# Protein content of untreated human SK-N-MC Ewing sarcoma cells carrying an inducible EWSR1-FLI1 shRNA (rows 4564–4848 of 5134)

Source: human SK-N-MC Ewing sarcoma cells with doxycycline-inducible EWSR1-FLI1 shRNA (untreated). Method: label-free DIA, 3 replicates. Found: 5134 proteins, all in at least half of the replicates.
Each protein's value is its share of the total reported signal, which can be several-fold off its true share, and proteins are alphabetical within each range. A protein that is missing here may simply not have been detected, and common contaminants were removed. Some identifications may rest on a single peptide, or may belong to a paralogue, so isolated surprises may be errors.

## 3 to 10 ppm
AGA (N(4)-(beta-N-acetylglucosaminyl)-L-asparaginase) [P20933]
AGPAT3 (1-acyl-sn-glycerol-3-phosphate acyltransferase gamma) [Q9NRZ7]
ARG2 (Arginase-2, mitochondrial) [P78540]
BACE2 (Beta-secretase 2) [Q9Y5Z0]
CASTOR2 (Cytosolic arginine sensor for mTORC1 subunit 2) [A6NHX0]
CCNB2 (G2/mitotic-specific cyclin-B2) [O95067]
CCNDBP1 (Cyclin-D1-binding protein 1) [O95273]
CCNL1 (Cyclin-L1) [Q9UK58]
CHCHD7 (Coiled-coil-helix-coiled-coil-helix domain-containing protein 7) [Q9BUK0]
CRELD2 (Protein disulfide isomerase CRELD2) [Q6UXH1]
CRIPT (Cysteine-rich PDZ-binding protein) [Q9P021]
DPY30 (Protein dpy-30 homolog) [Q9C005]
EIF1 (Eukaryotic translation initiation factor 1) [P41567]
EIF4ENIF1 (Eukaryotic translation initiation factor 4E transporter) [Q9NRA8]
EML3 (Echinoderm microtubule-associated protein-like 3) [Q32P44]
EPN2 (Epsin-2) [O95208]
GCSH (Glycine cleavage system H protein, mitochondrial) [P23434]
GNAS (Guanine nucleotide-binding protein G(s) subunit alpha isoforms XLas) [Q5JWF2]
IBTK (Inhibitor of Bruton tyrosine kinase) [Q9P2D0]
IFRD2 (Interferon-related developmental regulator 2) [Q12894]
ITGAM (Integrin alpha-M) [P11215]
KHDC4 (KH homology domain-containing protein 4) [Q7Z7F0]
MAPKAPK2 (MAP kinase-activated protein kinase 2) [P49137]
MED8 (Mediator of RNA polymerase II transcription subunit 8) [Q96G25]
MINDY3 (Ubiquitin carboxyl-terminal hydrolase MINDY-3) [Q9H8M7]
MMTAG2 (Multiple myeloma tumor-associated protein 2) [Q9BU76]
MRPS33 (Small ribosomal subunit protein mS33) [Q9Y291]
MT-ND2 (NADH-ubiquinone oxidoreductase chain 2) [P03891]
MTFR1L (Mitochondrial fission regulator 1-like) [Q9H019]
MTHFSD (Methenyltetrahydrofolate synthase domain-containing protein) [Q2M296]
NAT14 (Probable N-acetyltransferase 14) [Q8WUY8]
NFYB (Nuclear transcription factor Y subunit beta) [P25208]
NOL8 (Nucleolar protein 8) [Q76FK4]
NOS3 (Nitric oxide synthase 3) [P29474]
OPLAH (5-oxoprolinase) [O14841]
ORC5 (Origin recognition complex subunit 5) [O43913]
PALM (Paralemmin-1) [O75781]
PKP2 (Plakophilin-2) [Q99959]
PPFIA3 (Liprin-alpha-3) [O75145]
PUSL1 (tRNA pseudouridine synthase-like 1) [Q8N0Z8]
RAD9A (Cell cycle checkpoint control protein RAD9A) [Q99638]
RAF1 (RAF proto-oncogene serine/threonine-protein kinase) [P04049]
RALB (Ras-related protein Ral-B) [P11234]
RBFOX2 (RNA binding protein fox-1 homolog 2) [O43251]
RBM45 (RNA-binding protein 45) [Q8IUH3]
RP9 (Retinitis pigmentosa 9 protein) [Q8TA86]
RRAGA (Ras-related GTP-binding protein A) [Q7L523]
RRP36 (Ribosomal RNA processing protein 36 homolog) [Q96EU6]
RTL8C (Retrotransposon Gag-like protein 8C) [A6ZKI3]
SBF2 (Myotubularin-related protein 13) [Q86WG5]
SERPINB8 (Serpin B8) [P50452]
SMUG1 (Single-strand selective monofunctional uracil DNA glycosylase) [Q53HV7]
SRGAP1 (SLIT-ROBO Rho GTPase-activating protein 1) [Q7Z6B7]
STING1 (Stimulator of interferon genes protein) [Q86WV6]
TDP2 (Tyrosyl-DNA phosphodiesterase 2) [O95551]
TENM2 (Teneurin-2) [Q9NT68]
TM9SF1 (Transmembrane 9 superfamily member 1) [O15321]
TMED8 (Protein TMED8) [Q6PL24]
TMEM126B (Complex I assembly factor TMEM126B, mitochondrial) [Q8IUX1]
TMEM41B (Transmembrane protein 41B) [Q5BJD5]
TOX4 (TOX high mobility group box family member 4) [O94842]
TP53I11 (Tumor protein p53-inducible protein 11) [O14683]
TPMT (Thiopurine S-methyltransferase) [P51580]
TRAPPC2L (Trafficking protein particle complex subunit 2-like protein) [Q9UL33]
TSSC4 (U5 small nuclear ribonucleoprotein TSSC4) [Q9Y5U2]
TTC33 (Tetratricopeptide repeat protein 33) [Q6PID6]
UQCRH (Cytochrome b-c1 complex subunit 6, mitochondrial) [P07919]
WDR37 (WD repeat-containing protein 37) [Q9Y2I8]
ZNF710 (Zinc finger protein 710) [Q8N1W2]

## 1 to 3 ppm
ABCB8 (Mitochondrial potassium channel ATP-binding subunit) [Q9NUT2]
ABCC9 (ATP-binding cassette sub-family C member 9) [O60706]
ABHD17B (Alpha/beta hydrolase domain-containing protein 17B) [Q5VST6]
ABL2 (Tyrosine-protein kinase ABL2) [P42684]
ACYP1 (Acylphosphatase-1) [P07311]
ADD2 (Beta-adducin) [P35612]
ADGRA3 (Adhesion G protein-coupled receptor A3) [Q8IWK6]
ADPRH (ADP-ribosylhydrolase ARH1) [P54922]
AGTPBP1 (Cytosolic carboxypeptidase 1) [Q9UPW5]
AIF1L (Allograft inflammatory factor 1-like) [Q9BQI0]
ALG8 (Dolichyl pyrophosphate Glc1Man9GlcNAc2 alpha-1,3-glucosyltransferase) [Q9BVK2]
ALOX5 (Polyunsaturated fatty acid 5-lipoxygenase) [P09917]
AP1S2 (AP-1 complex subunit sigma-2) [P56377]
ARHGEF11 (Rho guanine nucleotide exchange factor 11) [O15085]
ARHGEF15 (Rho guanine nucleotide exchange factor 15) [O94989]
ATF7 (Cyclic AMP-dependent transcription factor ATF-7) [P17544]
BCL7B (B-cell CLL/lymphoma 7 protein family member B) [Q9BQE9]
BCL7C (B-cell CLL/lymphoma 7 protein family member C) [Q8WUZ0]
BLOC1S1 (Biogenesis of lysosome-related organelles complex 1 subunit 1) [P78537]
BNIP2 (BCL2/adenovirus E1B 19 kDa protein-interacting protein 2) [Q12982]
BRMS1 (Breast cancer metastasis-suppressor 1) [Q9HCU9]
BSDC1 (BSD domain-containing protein 1) [Q9NW68]
C19orf53 (Leydig cell tumor 10 kDa protein homolog) [Q9UNZ5]
C1orf122 (Uncharacterized protein C1orf122) [Q6ZSJ8]
C2orf49 (Ashwin) [Q9BVC5]
CAMK1D (Calcium/calmodulin-dependent protein kinase type 1D) [Q8IU85]
CAMK2D (Calcium/calmodulin-dependent protein kinase type II subunit delta) [Q13557]
CAMK4 (Calcium/calmodulin-dependent protein kinase type IV) [Q16566]
CARD19 (Caspase recruitment domain-containing protein 19) [Q96LW7]
CASP8 (Caspase-8) [Q14790]
CCDC117 (Coiled-coil domain-containing protein 117) [Q8IWD4]
CCDC136 (Coiled-coil domain-containing protein 136) [Q96JN2]
CCDC50 (Coiled-coil domain-containing protein 50) [Q8IVM0]
CD101 (Immunoglobulin superfamily member 2) [Q93033]
CD151 (CD151 antigen) [P48509]
CD58 (Lymphocyte function-associated antigen 3) [P19256]
CDC42EP1 (Cdc42 effector protein 1) [Q00587]
CDH6 (Cadherin-6) [P55285]
CDK3 (Cyclin-dependent kinase 3) [Q00526]
CDKN2C (Cyclin-dependent kinase 4 inhibitor C) [P42773]
CEBPB (CCAAT/enhancer-binding protein beta) [P17676]
CGREF1 (Cell growth regulator with EF hand domain protein 1) [Q99674]
CHMP1B (Charged multivesicular body protein 1b) [Q7LBR1]
CHTF18 (Chromosome transmission fidelity protein 18 homolog) [Q8WVB6]
CIZ1 (Cip1-interacting zinc finger protein) [Q9ULV3]
CKS1B (Cyclin-dependent kinases regulatory subunit 1) [P61024]
CLMN (Calmin) [Q96JQ2]
CMTM3 (CKLF-like MARVEL transmembrane domain-containing protein 3) [Q96MX0]
CNTNAP2 (Contactin-associated protein-like 2) [Q9UHC6]
COA1 (Cytochrome c oxidase assembly factor 1 homolog) [Q9GZY4]
CSRP2 (Cysteine and glycine-rich protein 2) [Q16527]
CTU1 (Cytoplasmic tRNA 2-thiolation protein 1) [Q7Z7A3]
CUSTOS (Protein CUSTOS) [Q96C57]
CXXC1 (CXXC-type zinc finger protein 1) [Q9P0U4]
CYB5R1 (NADH-cytochrome b5 reductase 1) [Q9UHQ9]
CYSTM1 (Cysteine-rich and transmembrane domain-containing protein 1) [Q9H1C7]
DDA1 (DET1- and DDB1-associated protein 1) [Q9BW61]
DMAC2 (Distal membrane-arm assembly complex protein 2) [Q9NW81]
DNAJB12 (DnaJ homolog subfamily B member 12) [Q9NXW2]
DNAJC5 (DnaJ homolog subfamily C member 5) [Q9H3Z4]
DSCC1 (Sister chromatid cohesion protein DCC1) [Q9BVC3]
DTNBP1 (Dysbindin) [Q96EV8]
EBF3 (Transcription factor COE3) [Q9H4W6]
ECT2 (Protein ECT2) [Q9H8V3]
ELP6 (Elongator complex protein 6) [Q0PNE2]
EMP3 (Epithelial membrane protein 3) [P54852]
EVPL (Envoplakin) [Q92817]
FAHD2A (Oxaloacetate tautomerase FAHD2A, mitochondrial) [Q96GK7]
FAM76B (Protein FAM76B) [Q5HYJ3]
FASTKD3 (FAST kinase domain-containing protein 3, mitochondrial) [Q14CZ7]
FHL3 (Four and a half LIM domains protein 3) [Q13643]
FLRT2 (Leucine-rich repeat transmembrane protein FLRT2) [O43155]
FN3K (Fructosamine-3-kinase) [Q9H479]
GALNT3 (Polypeptide N-acetylgalactosaminyltransferase 3) [Q14435]
GARIN4 (Golgi-associated RAB2 interactor protein 4) [Q8IYT1]
GCA (Grancalcin) [P28676]
GIMAP8 (GTPase IMAP family member 8) [Q8ND71]
GLTP (Glycolipid transfer protein) [Q9NZD2]
GPAT4 (Glycerol-3-phosphate acyltransferase 4) [Q86UL3]
GPATCH1 (G patch domain-containing protein 1) [Q9BRR8]
GPATCH11 (G patch domain-containing protein 11) [Q8N954]
GPR180 (Integral membrane protein GPR180) [Q86V85]
GRN (Progranulin) [P28799]
GTF2A2 (Transcription initiation factor IIA subunit 2) [P52657]
GTF2IRD1 (General transcription factor II-I repeat domain-containing protein 1) [Q9UHL9]
GTPBP3 (5-taurinomethyluridine-[tRNA] synthase subunit GTPB3, mitochondrial) [Q969Y2]
HELZ2 (3'-5' exoribonuclease HELZ2) [Q9BYK8]
HMGN4 (High mobility group nucleosome-binding domain-containing protein 4) [O00479]
IGSF3 (Immunoglobulin superfamily member 3) [O75054]
IMP4 (U3 small nucleolar ribonucleoprotein protein IMP4) [Q96G21]
INCENP (Inner centromere protein) [Q9NQS7]
INO80 (Chromatin-remodeling ATPase INO80) [Q9ULG1]
INPP5K (Inositol polyphosphate 5-phosphatase K) [Q9BT40]
INSR (Insulin receptor) [P06213]
KDELR2 (ER lumen protein-retaining receptor 2) [P33947]
KIAA1143 (Uncharacterized protein KIAA1143) [Q96AT1]
KIF1C (Kinesin-like protein KIF1C) [O43896]
KRAS (GTPase KRas) [P01116]
KRT19 (Keratin, type I cytoskeletal 19) [P08727]
LDAH (Lipid droplet-associated hydrolase) [Q9H6V9]
LEPR (Leptin receptor) [P48357]
LEPROTL1 (Leptin receptor overlapping transcript-like 1) [O95214]
LTBR (Tumor necrosis factor receptor superfamily member 3) [P36941]
LYRM4 (LYR motif-containing protein 4) [Q9HD34]
MADD (MAP kinase-activating death domain protein) [Q8WXG6]
MED12 (Mediator of RNA polymerase II transcription subunit 12) [Q93074]
MED27 (Mediator of RNA polymerase II transcription subunit 27) [Q6P2C8]
Mgu (Uroporphyrinogen-III synthase) [P10746]
MICOS10 (MICOS complex subunit MIC10) [Q5TGZ0]
MID1 (E3 ubiquitin-protein ligase Midline-1) [O15344]
MSRA (Mitochondrial peptide methionine sulfoxide reductase) [Q9UJ68]
MT-CO3 (Cytochrome c oxidase subunit 3) [P00414]
MTHFR (Methylenetetrahydrofolate reductase (NADPH)) [P42898]
MTMR14 (Phosphatidylinositol-3,5-bisphosphate 3-phosphatase MTMR14) [Q8NCE2]
MTX3 (Metaxin-3) [Q5HYI7]
MX2 (Interferon-induced GTP-binding protein Mx2) [P20592]
NCOA6 (Nuclear receptor coactivator 6) [Q14686]
NDRG1 (Protein NDRG1) [Q92597]
NDUFC2 (NADH dehydrogenase [ubiquinone] 1 subunit C2) [O95298]
NENF (Neudesin) [Q9UMX5]
NFKBIA (NF-kappa-B inhibitor alpha) [P25963]
NFS1 (Cysteine desulfurase) [Q9Y697]
NR2C2AP (Nuclear receptor 2C2-associated protein) [Q86WQ0]
NRM (Nurim) [Q8IXM6]
NSMCE2 (E3 SUMO-protein ligase NSE2) [Q96MF7]
NUDT15 (Nucleotide triphosphate diphosphatase NUDT15) [Q9NV35]
NUDT16L1 (Tudor-interacting repair regulator protein) [Q9BRJ7]
OBI1 (ORC ubiquitin ligase 1) [Q5W0B1]
OLFML1 (Olfactomedin-like protein 1) [Q6UWY5]
OSCP1 (Protein OSCP1) [Q8WVF1]
PDK3 ([Pyruvate dehydrogenase (acetyl-transferring)] kinase isozyme 3, mitochondrial) [Q15120]
PEX3 (Peroxisomal biogenesis factor 3) [P56589]
PHPT1 (14 kDa phosphohistidine phosphatase) [Q9NRX4]
PIK3C2B (Phosphatidylinositol 4-phosphate 3-kinase C2 domain-containing subunit beta) [O00750]
PLSCR1 (Phospholipid scramblase 1) [O15162]
PLXDC1 (Plexin domain-containing protein 1) [Q8IUK5]
POLR2L (DNA-directed RNA polymerases I, II, and III subunit RPABC5) [P62875]
PPP2R2D (Serine/threonine-protein phosphatase 2A 55 kDa regulatory subunit B delta isoform) [Q66LE6]
PPP2R5A (Serine/threonine-protein phosphatase 2A 56 kDa regulatory subunit alpha isoform) [Q15172]
PRKCH (Protein kinase C eta type) [P24723]
PRKRIP1 (PRKR-interacting protein 1) [Q9H875]
PRORP (Mitochondrial ribonuclease P catalytic subunit) [O15091]
PRRX1 (Paired mesoderm homeobox protein 1) [P54821]
PRSS8 (Prostasin) [Q16651]
PSEN1 (Presenilin-1) [P49768]
PTCD1 (Pentatricopeptide repeat-containing protein 1, mitochondrial) [O75127]
PTP4A2 (Protein tyrosine phosphatase type IVA 2) [Q12974]
PTPN7 (Tyrosine-protein phosphatase non-receptor type 7) [P35236]
RAD1 (Cell cycle checkpoint protein RAD1) [O60671]
RAD51 (DNA repair protein RAD51 homolog 1) [Q06609]
RAI1 (Retinoic acid-induced protein 1) [Q7Z5J4]
RASSF2 (Ras association domain-containing protein 2) [P50749]
RBL1 (Retinoblastoma-like protein 1) [P28749]
RBM19 (Probable RNA-binding protein 19) [Q9Y4C8]
RBM6 (RNA-binding protein 6) [P78332]
RBM7 (RNA-binding protein 7) [Q9Y580]
RCC1L (RCC1-like G exchanging factor-like protein) [Q96I51]
RETSAT (All-trans-retinol 13,14-reductase) [Q6NUM9]
RFXAP (Regulatory factor X-associated protein) [O00287]
RICTOR (Rapamycin-insensitive companion of mTOR) [Q6R327]
RINT1 (RAD50-interacting protein 1) [Q6NUQ1]
RPAP2 (Putative RNA polymerase II subunit B1 CTD phosphatase RPAP2) [Q8IXW5]
RPIA (Ribose-5-phosphate isomerase) [P49247]
RRAGB (Ras-related GTP-binding protein B) [Q5VZM2]
RREB1 (Ras-responsive element-binding protein 1) [Q92766]
RRM2B (Ribonucleoside-diphosphate reductase subunit M2 B) [Q7LG56]
SCML2 (Sex comb on midleg-like protein 2) [Q9UQR0]
SELENOF (Selenoprotein F) [O60613]
SETD1A (Histone-lysine N-methyltransferase SETD1A) [O15047]
SH3GL3 (Endophilin-A3) [Q99963]
SHANK2 (SH3 and multiple ankyrin repeat domains protein 2) [Q9UPX8]
SHCBP1 (SHC SH2 domain-binding protein 1) [Q8NEM2]
SLBP (Histone RNA hairpin-binding protein) [Q14493]
SLC30A5 (Proton-coupled zinc antiporter SLC30A5) [Q8TAD4]
SLC35B1 (Solute carrier family 35 member B1) [P78383]
SLC35E1 (Solute carrier family 35 member E1) [Q96K37]
SLC44A1 (Choline transporter-like protein 1) [Q8WWI5]
SMAD1 (Mothers against decapentaplegic homolog 1) [Q15797]
SMG6 (Telomerase-binding protein EST1A) [Q86US8]
SNIP1 (Smad nuclear-interacting protein 1) [Q8TAD8]
SNUPN (Snurportin-1) [O95149]
SP100 (Nuclear autoantigen Sp-100) [P23497]
SP3 (Transcription factor Sp3) [Q02447]
SPECC1 (Cytospin-B) [Q5M775]
SYVN1 (E3 ubiquitin-protein ligase synoviolin) [Q86TM6]
TACC1 (Transforming acidic coiled-coil-containing protein 1) [O75410]
TANC2 (Protein TANC2) [Q9HCD6]
TBCEL (Tubulin-specific chaperone cofactor E-like protein) [Q5QJ74]
TDP1 (Tyrosyl-DNA phosphodiesterase 1) [Q9NUW8]
THADA (tRNA (32-2'-O)-methyltransferase regulator THADA) [Q6YHU6]
THAP11 (THAP domain-containing protein 11) [Q96EK4]
THSD4 (Thrombospondin type-1 domain-containing protein 4) [Q6ZMP0]
TIMM23B (Mitochondrial import inner membrane translocase subunit Tim23B) [Q5SRD1]
TMED3 (Transmembrane emp24 domain-containing protein 3) [Q9Y3Q3]
TMEM161A (Transmembrane protein 161A) [Q9NX61]
TMEM201 (Transmembrane protein 201) [Q5SNT2]
TMEM256 (Transmembrane protein 256) [Q8N2U0]
TPST1 (Protein-tyrosine sulfotransferase 1) [O60507]
TRHDE (Thyrotropin-releasing hormone-degrading ectoenzyme) [Q9UKU6]
TSPAN6 (Tetraspanin-6) [O43657]
TUBGCP6 (Gamma-tubulin complex component 6) [Q96RT7]
UBR3 (E3 ubiquitin-protein ligase UBR3) [Q6ZT12]
UXS1 (UDP-glucuronic acid decarboxylase 1) [Q8NBZ7]
WASH6P (WAS protein family homolog 6) [Q9NQA3]
WDR7 (WD repeat-containing protein 7) [Q9Y4E6]
WDR83 (WD repeat domain-containing protein 83) [Q9BRX9]
XPA (DNA repair protein complementing XP-A cells) [P23025]
YEATS4 (YEATS domain-containing protein 4) [O95619]
YIPF6 (Protein YIPF6) [Q96EC8]
ZFAND5 (AN1-type zinc finger protein 5) [O76080]
ZGPAT (Zinc finger CCCH-type with G patch domain-containing protein) [Q8N5A5]
ZMIZ2 (Zinc finger MIZ domain-containing protein 2) [Q8NF64]
ZNF106 (Zinc finger protein 106) [Q9H2Y7]
ZNF217 (Zinc finger protein 217) [O75362]
ZNF346 (Zinc finger protein 346) [Q9UL40]
ZNF516 (Zinc finger protein 516) [Q92618]